Homo sapiens GMP synthase [glutamine-hydrolyzing] (GMPS) (entries 1 to 279 of 1118)

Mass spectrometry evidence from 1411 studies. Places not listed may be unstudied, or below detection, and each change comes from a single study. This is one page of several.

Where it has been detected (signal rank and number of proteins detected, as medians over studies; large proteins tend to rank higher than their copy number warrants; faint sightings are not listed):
• pancreatic stellate cells — rank 76 of 4200 (1 study)
• soleus muscle — rank 110 of 5800 (1 study)
• SCaBER cells — rank 110 of 5400 (1 study)
• COR-L24 cells — rank 140 of 8500 (1 study)
• KYSE-270 cells — rank 160 of 8300 (1 study)
• cancer cell lines — rank 170 of 6900 (2 studies, 130 to 210)
• HK-2 cells (Homo sapiens with Severe acute respiratory syndrome coronavirus 2) — rank 140 of 4300 (1 study)
• osteosarcoma cells — rank 180 of 7100 (1 study)
• NALM-6 cells — rank 200 of 8100 (1 study)
• embryoid bodies — rank 190 of 7200 (1 study)
• 1321N1 cells — rank 240 of 11000 (1 study)
• OCI-Ly1 cells — rank 210 of 7900 (1 study)
• UM-UC-3 cells — rank 150 of 4100 (2 studies, 88 to 220)
• SaOS-2 cells — rank 180 of 5400 (2 studies, 140 to 220)
• C-28/I2 cells — rank 150 of 3800 (1 study)
• ovarian clear cell carcinoma cells — rank 200 of 6100 (1 study)
• GSC456 glioblastoma stem cells — rank 210 of 7000 (1 study)
• A431/CCKBR cells — rank 150 of 3500 (1 study)
• KBM-7 cells — rank 220 of 7500 (1 study)
• SNU-C5 cells (Homo sapiens with Escherichia coli) — rank 250 of 9100 (1 study)
• MCF7 and T47D cells — rank 220 of 7400 (1 study)
• urothelial cells (Homo sapiens with BK polyomavirus) — rank 240 of 7500 (1 study)
• SNU-C5 cells — rank 240 of 8000 (1 study)
• LS1034 cells — rank 250 of 7900 (1 study)
• A549-hACE2 cells (Homo sapiens with Severe acute respiratory syndrome coronavirus 2) — rank 230 of 6700 (1 study)
• low-grade serous ovarian cancer cells — rank 160 of 3400 (1 study)
• giant cell tumor of bone cells — rank 240 of 7000 (1 study)
• LUHMES cells — rank 200 of 4700 (2 studies, 120 to 290)
• MDA-MB-468 cells — rank 220 of 5600 (5 studies, 170 to 270)
• MOLT-4 cells — rank 220 of 5600 (2 studies, 170 to 280)
• H1299 cells — rank 260 of 7300 (3 studies, 250 to 690)
• NIH:OVCAR-3 cells — rank 210 of 4900 (1 study)
• A549-hACE2 cells — rank 250 of 6700 (1 study)
• HEL92.1.7 cells — rank 240 of 5800 (1 study)
• A673 cells — rank 240 of 5900 (2 studies, 160 to 320)
• urothelial cells — rank 270 of 7500 (1 study)
• 1BR3-hTERT cells — rank 270 of 7400 (1 study)
• renal proximal tubular epithelial cells (Homo sapiens with BK polyomavirus) — rank 280 of 7500 (1 study)
• OCI-AML2 cells — rank 230 of 5200 (2 studies, 210 to 250)
• SU.86.86 cells — rank 290 of 7900 (1 study)
• LS180 cells — rank 340 of 11000 (1 study)
• lymphoma cell lines — rank 310 of 9100 (1 study)
• NCI-H1568 cells — rank 280 of 7200 (1 study)
• GP2d cells — rank 260 of 6200 (1 study)
• bladder cancer cell lines — rank 230 of 4900 (1 study)
• iPSC-derived neuronal cells — rank 290 of 7600 (1 study)
• A549 cells (Homo sapiens with Human adenovirus C serotype 5) — rank 250 of 5600 (1 study)
• LNCaP AI cells — rank 280 of 6700 (1 study)
• SIG-M5 cells — rank 260 of 5800 (1 study)
• renal proximal tubular epithelial cells — rank 300 of 7500 (1 study)
• TEX cells — rank 290 of 6800 (1 study)
• Flp-In T-REx 293 cells — rank 320 of 8300 (1 study)
• SET-2 cells — rank 270 of 5900 (1 study)
• Panc 10.05 cells — rank 260 of 5500 (1 study)
• NT2-D1 cells — rank 250 of 4800 (1 study)
• MFM223 and MDA-MB-231 cells — rank 300 of 6900 (1 study)
• Merkel cell carcinoma xenograft tumor (Homo sapiens with Mus musculus) — rank 380 of 11000 (1 study)
• SK-MEL-2 cells — rank 300 of 6600 (1 study)
• A549-ACE2 cells (Homo sapiens with Severe acute respiratory syndrome coronavirus 2) — rank 280 of 5700 (3 studies, 180 to 770)
• cervical squamous cell carcinoma cells — rank 300 of 6300 (1 study)
• A549-ACE2 cells — rank 280 of 5700 (3 studies, 200 to 750)
• K562 cells — rank 290 of 5900 (24 studies, middle half 230 to 460)
• fibroblasts (Homo sapiens with Human betaherpesvirus 5) — rank 310 of 6900 (1 study)
• Ewing sarcoma xenograft tumors (Homo sapiens with Mus musculus) — rank 280 of 5600 (1 study)
• MKL-1 cells (Homo sapiens with Merkel cell polyomavirus) — rank 240 of 3900 (1 study)
• U1 cells (Homo sapiens with Human immunodeficiency virus 1) — rank 300 of 6400 (1 study)
• KG-1 cells — rank 300 of 6000 (1 study)
• neural stem cells — rank 350 of 8400 (2 studies, 310 to 390)
• LM3 cells — rank 280 of 5300 (1 study)
• A549 cells (Homo sapiens with Simian adenovirus Y25 with Severe acute respiratory syndrome coronavirus 2) — rank 310 of 6400 (1 study)
• MEL202 R625G-DEG cells — rank 340 of 7900 (1 study)
• Calu-3 cells (Homo sapiens with Severe acute respiratory syndrome coronavirus 2) — rank 330 of 7400 (4 studies, 220 to 450)
• UT-7 cells — rank 300 of 5900 (1 study)
• A2780 cells — rank 310 of 6100 (4 studies, 140 to 380)
• D283 Med cells — rank 380 of 9600 (1 study)
• BxPC-3 cells — rank 230 of 3300 (3 studies, 230 to 300)
• SW480 and SW620 cells — rank 240 of 3700 (1 study)
• PL-21 cells — rank 300 of 5700 (1 study)
• iPS cells — rank 230 of 3400 (5 studies, 170 to 500)
• CCRF-CEM cells — rank 240 of 3600 (1 study)
• SW1463 cells — rank 370 of 8600 (1 study)
• ES-2 cells — rank 280 of 4800 (1 study)
• SKM-1 cells — rank 310 of 6000 (1 study)
• HEK293A cells — rank 270 of 4400 (1 study)
• gastric tumor tissue — rank 160 of 1500 (1 study)
• fibroblasts (Homo sapiens with human cytomegalovirus) — rank 330 of 6600 (1 study)
• HaCaT cells (Homo sapiens with Human alphaherpesvirus 1) — rank 310 of 5800 (1 study)
• Kasumi-1 cells — rank 280 of 4500 (3 studies, 270 to 390)
• P12-ICHIKAWA cells — rank 240 of 3300 (1 study)
• Patu-T cells — rank 220 of 2800 (1 study)
• HFFF2 cells (Homo sapiens with Human betaherpesvirus 5) — rank 350 of 6800 (1 study)
• neural progenitor cells — rank 320 of 5700 (5 studies, 280 to 580)
• urothelial tumor cells — rank 260 of 3700 (1 study)
• T2 cells — rank 290 of 4700 (1 study)
• embryonic stem cells — rank 350 of 7100 (6 studies, 190 to 870)
• MD55A3 cells — rank 370 of 7700 (1 study)
• WaGa cells (Homo sapiens with Merkel cell polyomavirus) — rank 280 of 4200 (1 study)
• SW480 cells — rank 340 of 6500 (9 studies, middle half 280 to 450)
• PEER cells — rank 250 of 3400 (1 study)
• LOUCY cells — rank 260 of 3600 (1 study)
• HAP1 cells — rank 360 of 7000 (12 studies, middle half 320 to 540)
• OCI-AML5 cells — rank 330 of 5900 (1 study)
• TT cells — rank 390 of 8100 (1 study)
• H9 embryonic stem cells — rank 300 of 4600 (1 study)
• Jurkat cells — rank 330 of 5600 (19 studies, middle half 290 to 570)
• SUM159PT cells — rank 340 of 5600 (5 studies, 140 to 710)
• RKO cells — rank 330 of 5200 (9 studies, middle half 280 to 360)
• PeTa cells — rank 280 of 3700 (1 study)
• ALL-SIL cells — rank 260 of 3300 (1 study)
• BT-474 cells — rank 350 of 5800 (4 studies, 340 to 420)
• MIA PaCa-2 cells — rank 320 of 5100 (13 studies, middle half 250 to 470)
• CD34+ hematopoietic stem/progenitor cells — rank 380 of 7000 (1 study)
• Caco-2 cells (Homo sapiens with Severe acute respiratory syndrome coronavirus 2) — rank 330 of 5100 (4 studies, 210 to 460)
• KG-1a cells — rank 360 of 6000 (1 study)
• RS4;11 cells — rank 350 of 5800 (1 study)
• cultured cancer cells — rank 420 of 8300 (1 study)
• acute myeloid leukemia cells — rank 300 of 4300 (1 study)
• HPB-ALL cells — rank 260 of 3200 (1 study)
• SW1990 cells — rank 390 of 7000 (1 study)
• OVSAHO cells — rank 330 of 5000 (1 study)
• SNU-423 cells — rank 380 of 6600 (1 study)
• RC-K8 cells — rank 420 of 7800 (1 study)
• MM6 cells — rank 370 of 5900 (1 study)
• cultured breast cell line — rank 400 of 6900 (1 study)
• induced pluripotent stem cells — rank 400 of 7000 (20 studies, middle half 320 to 540)
• BT-549 cells — rank 370 of 5900 (4 studies, 290 to 1000)
• RPMI-8226 cells — rank 340 of 4900 (3 studies, 220 to 480)
• KM12SM cells — rank 400 of 6700 (1 study)
• EGI-1 cells — rank 370 of 5800 (1 study)
• A375 cells — rank 360 of 5500 (15 studies, middle half 320 to 460)
• HL-60 cells — rank 330 of 4500 (6 studies, 160 to 3400)
• PLB-985 cells — rank 380 of 5900 (1 study)
• SK-MEL-28 cells — rank 410 of 7000 (2 studies, 270 to 550)
• Mono-Mac-6 cells — rank 380 of 6000 (1 study)
• MOLT-16 cells — rank 290 of 3400 (1 study)
• SCC-25 cells — rank 280 of 3300 (1 study)
• PNT1A cells — rank 360 of 5300 (1 study)
• T47D cells — rank 330 of 4300 (8 studies, middle half 250 to 420)
• ME-1 cells — rank 380 of 5800 (1 study)
• SeAx cells — rank 300 of 3500 (1 study)
• BLM cells — rank 440 of 7700 (1 study)
• AC16 cells (Homo sapiens with Severe acute respiratory syndrome coronavirus 2) — rank 340 of 4400 (1 study)
• prostate cancer cells — rank 430 of 7100 (3 studies, 420 to 690)
• WPMY-1 cells — rank 280 of 3100 (1 study)
• HFFF-TERT fibroblasts (Homo sapiens with human cytomegalovirus) — rank 390 of 5800 (1 study)
• Calu-3 cells — rank 440 of 7400 (2 studies, 420 to 460)
• EOL-1 cells — rank 400 of 5900 (1 study)
• A431 cells — rank 400 of 6200 (4 studies, 340 to 500)
• SKOV3-IP1 cells — rank 410 of 6300 (1 study)
• HFFF-TERT fibroblasts (Homo sapiens with Vaccinia virus) — rank 430 of 6900 (2 studies, 420 to 440)
• mammary epithelial and breast cancer cell lines — rank 340 of 4300 (1 study)
• OECM-1 cells — rank 430 of 6700 (1 study)
• DKFZ-BT66 cells — rank 400 of 5700 (1 study)
• HFFF-TERT fibroblasts — rank 440 of 6900 (2 studies, 420 to 450)
• DU145 cells — rank 420 of 6200 (2 studies, 320 to 520)
• NT2 cells — rank 420 of 6100 (2 studies, 280 to 550)
• LM2 cells — rank 470 of 7400 (1 study)
• HT-29 cells — rank 460 of 7100 (6 studies, 210 to 2400)
• SW620 cells — rank 390 of 5000 (6 studies, 360 to 670)
• EA.hy926 cells — rank 490 of 7900 (2 studies, 310 to 670)
• LPS141 cells — rank 450 of 6600 (1 study)
• SH-SY5Y cells — rank 470 of 7100 (16 studies, middle half 430 to 690)
• NB1 cells — rank 510 of 8300 (2 studies, 440 to 580)
• Expi293F cells — rank 330 of 3400 (1 study)
• WM239A cells — rank 480 of 7200 (1 study)
• A549 cells (Homo sapiens with Influenza A virus) — rank 480 of 7100 (4 studies, 450 to 530)
• Panc-1 cells — rank 420 of 5600 (8 studies, middle half 380 to 510)
• HFFF-TERT fibroblasts (Homo sapiens with Human betaherpesvirus 5) — rank 480 of 7000 (2 studies, 400 to 550)
• HEK293 Flp-In cells — rank 520 of 8400 (1 study)
• retinal pigment epithelium — rank 480 of 7100 (1 study)
• OCI-AML3 cells — rank 380 of 4300 (3 studies, 370 to 580)
• SQ20B cells — rank 320 of 3200 (1 study)
• H1792 cells — rank 310 of 2900 (1 study)
• U2OS cells — rank 400 of 4800 (20 studies, middle half 260 to 840)
• U937 cells — rank 420 of 5400 (6 studies, 140 to 590)
• KM12C cells — rank 470 of 6800 (1 study)
• T-REx-293 cells — rank 490 of 7100 (2 studies, 350 to 620)
• Burkitt lymphoma tumor — rank 400 of 4900 (1 study)
• HEK293T cells — rank 420 of 5100 (48 studies, middle half 300 to 590)
• iPSC-derived neural cells — rank 530 of 8300 (1 study)
• iPSC-derived cardiac cells — rank 480 of 6800 (1 study)
• HSB-2 cells — rank 340 of 3300 (1 study)
• MAST109 cells — rank 550 of 8700 (1 study)
• Huh7 xenograft tumor (Homo sapiens with Mus musculus) — rank 390 of 4400 (1 study)
• MNT-1 cells — rank 450 of 5800 (2 studies, 350 to 550)
• iPSC-derived retinal pigment epithelium — rank 510 of 7600 (1 study)
• THP-1 cells (Homo sapiens with Semliki Forest virus) — rank 420 of 4900 (1 study)
• DAOY cells — rank 460 of 5900 (2 studies, 450 to 470)
• A549 cells (Homo sapiens with Influenza B virus) — rank 430 of 5300 (1 study)
• H441 cells — rank 520 of 7600 (3 studies, 370 to 1800)
• MDA-MB-231-LM2 cells — rank 450 of 5600 (1 study)
• stem cell-derived cerebral organoids — rank 450 of 5600 (1 study)
• HBEC3-KT cells — rank 410 of 4600 (1 study)
• lymphoblastoid cells — rank 360 of 3600 (2 studies, 190 to 540)
• LX-2 cells — rank 520 of 7300 (2 studies, 420 to 620)
• HCC1937 cells — rank 390 of 4100 (1 study)
• A-498 cells — rank 450 of 5300 (2 studies, 410 to 480)
• 22Rv1 cells — rank 430 of 5100 (9 studies, middle half 330 to 580)
• HCCLM3 cells — rank 470 of 5800 (1 study)
• NCI-H23 cells — rank 450 of 5400 (2 studies, 280 to 630)
• DLD-1 cells — rank 400 of 4200 (8 studies, middle half 340 to 570)
• LP-1 cells — rank 560 of 8100 (1 study)
• mesangial cells — rank 510 of 6800 (1 study)
• 92-1 cells — rank 340 of 2900 (1 study)
• GAMG cells — rank 520 of 7000 (2 studies, 470 to 560)
• fibroblasts (Homo sapiens with Murine respirovirus) — rank 530 of 7300 (1 study)
• MV4-11 cells — rank 490 of 6300 (6 studies, 320 to 860)
• SCC13 cells — rank 410 of 4400 (1 study)
• H4 cells — rank 450 of 5100 (1 study)
• Mast97 cells — rank 590 of 8700 (1 study)
• A549 cells — rank 490 of 6200 (32 studies, middle half 430 to 700)
• HCT116 cells — rank 450 of 5100 (34 studies, middle half 350 to 570)
• NCI-H660 cells — rank 620 of 9500 (1 study)
• NCI-H838 cells — rank 360 of 3100 (1 study)
• trophectoderm-like cells — rank 590 of 8600 (1 study)
• SCC61 cells — rank 360 of 3300 (1 study)
• KCNR cells — rank 590 of 8700 (1 study)
• UPMM3 cells — rank 360 of 3200 (1 study)
• ML-2 cells — rank 490 of 5800 (1 study)
• T-ALL cells — rank 450 of 4800 (2 studies, 250 to 640)
• SD-1 cells — rank 490 of 5700 (1 study)
• SEM cells — rank 580 of 8100 (1 study)
• HLE-B3 cells — rank 440 of 4600 (1 study)
• AC16 cells — rank 520 of 6500 (2 studies, 310 to 730)
• NCI-H1975 cells — rank 480 of 5500 (2 studies, 390 to 580)
• Hep3B2.1-7 cells — rank 530 of 6600 (1 study)
• KM12 cells — rank 480 of 5500 (2 studies, 150 to 820)
• Ewing sarcoma cells — rank 560 of 7300 (1 study)
• HEK293 cells — rank 480 of 5300 (54 studies, middle half 370 to 600)
• THP-1 macrophages (Homo sapiens with Vaccinia virus) — rank 560 of 7200 (1 study)
• naive pluripotent stem cells — rank 430 of 4300 (1 study)
• MKN cells — rank 310 of 2200 (1 study)
• OKF6/TERT1 cells — rank 430 of 4100 (1 study)
• tumor pericytes — rank 500 of 5600 (1 study)
• NCI-H1650 cells — rank 380 of 3300 (1 study)
• A375R cells — rank 500 of 5600 (1 study)
• JHOC-5 cells — rank 550 of 6900 (2 studies, 420 to 680)
• SK-MEL-147 cells — rank 600 of 8000 (1 study)
• QBI-293 cells — rank 560 of 7000 (1 study)
• KM12L4a cells — rank 500 of 5600 (1 study)
• HMy2.C1R cells — rank 590 of 7700 (1 study)
• RERF-LC-KJ cells — rank 390 of 3300 (1 study)
• osteoblasts — rank 570 of 7100 (1 study)
• OPM-2 cells — rank 620 of 8100 (1 study)
• HCC827 cells — rank 460 of 4500 (2 studies, 260 to 660)
• H226 cells — rank 380 of 3100 (1 study)
• PC-3 cells — rank 520 of 5800 (10 studies, middle half 470 to 700)
• JeKo-1 cells — rank 520 of 5500 (1 study)
• MCF7 cells — rank 440 of 4100 (38 studies, middle half 380 to 620)
• 143B cells — rank 470 of 4500 (1 study)
• PL45 cells — rank 350 of 2500 (1 study)
• A1847 cells — rank 460 of 4400 (1 study)
• HFE cells — rank 290 of 1700 (1 study)
• N/TERT keratinocytes — rank 480 of 4700 (1 study)
• PSN1 cells — rank 670 of 8900 (1 study)
• JSQ-3 cells — rank 400 of 3300 (1 study)
• iPSC-derived cardiomyocyte differentiation culture — rank 470 of 4400 (1 study)
• HPAF-II cells — rank 370 of 2700 (3 studies, 340 to 500)
• SUIT-2 cells — rank 340 of 2300 (2 studies, 300 to 380)
• SK-N-SH cells (Homo sapiens with Severe acute respiratory syndrome coronavirus 2) — rank 490 of 4600 (1 study)
• mesenchymal stem cells — rank 570 of 6300 (3 studies, 210 to 1300)
• HEL cells — rank 530 of 5500 (1 study)
• ECRF24 cells — rank 410 of 3300 (1 study)
• glioma stem cells — rank 600 of 7000 (3 studies, 540 to 680)
• HaCaT cells — rank 410 of 3200 (8 studies, middle half 380 to 480)
• Flp-In 293 cells — rank 630 of 7700 (1 study)
• SK-BR-3 cells — rank 540 of 5600 (3 studies, 250 to 1200)
• cerebral organoids — rank 530 of 5400 (9 studies, middle half 450 to 1000)
• metastatic pancreatic ductal adenocarcinoma tumor — rank 610 of 7000 (1 study)
• MM.1S cells — rank 540 of 5600 (8 studies, middle half 320 to 620)
• Ramos cells — rank 490 of 4500 (5 studies, 360 to 710)
• HepAD38 cells — rank 480 of 4400 (1 study)
• Capan-2 cells — rank 360 of 2400 (3 studies, 300 to 540)
• K029A cells — rank 590 of 6600 (1 study)
• gastric cancer cell lines — rank 630 of 7500 (1 study)
• MUTZ-3 cells — rank 480 of 4200 (1 study)
• BJ-5ta cells — rank 590 of 6400 (1 study)
• MOLM-13 cells — rank 520 of 4800 (4 studies, 380 to 830)
• BT-20 cells — rank 580 of 6000 (2 studies, 440 to 720)